# Homo sapiens Armadillo-like helical domain-containing protein 4 (ARMH4)

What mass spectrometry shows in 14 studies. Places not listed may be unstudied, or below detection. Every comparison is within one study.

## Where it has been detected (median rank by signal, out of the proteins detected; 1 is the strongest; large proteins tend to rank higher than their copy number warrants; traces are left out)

  cerebrospinal fluid | no. 470 of 1000 (6 studies, 330 to 850)
  urine | no. 1000 of 2200 (3 studies, 670 to 1200)
  SW480 cells | no. 5500 of 8500 (1 study)

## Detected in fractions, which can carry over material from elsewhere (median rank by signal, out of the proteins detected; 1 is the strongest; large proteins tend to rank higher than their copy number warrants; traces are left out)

  SW480 cells, culture medium | no. 1000 of 5100 (1 study)

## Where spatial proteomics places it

  plasma membrane | iNeurons

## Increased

  human ReNcell neural stem cells differentiated into neurons | day 3 vs day 0 of neuronal induction, 2D culture | 3.6-fold (n=2)
  human ReNcell neural stem cells differentiated into neurons | day 8 vs day 0 of neuronal induction, 2D culture | 4.1-fold (n=2)
  human ReNcell neural stem cells differentiated into neurons | day 18 vs day 0 of neuronal induction, 2D culture | 3.7-fold (n=2)
  human ReNcell neural stem cells differentiated into neurons | day 3 vs day 0 of neuronal induction, 3D culture | 2.4-fold (n=2); this study has 2 more such comparisons
  urine of adult people | CKD stage 3 vs healthy controls | quantified only in CKD stage 3 (n=6)

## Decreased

  cerebrospinal fluid from human patients | subarachnoid hemorrhage vs control | 1.9-fold (n=4)
  urine of adult people | CKD stage 5 vs CKD stage 1 | 8.7-fold (n=9)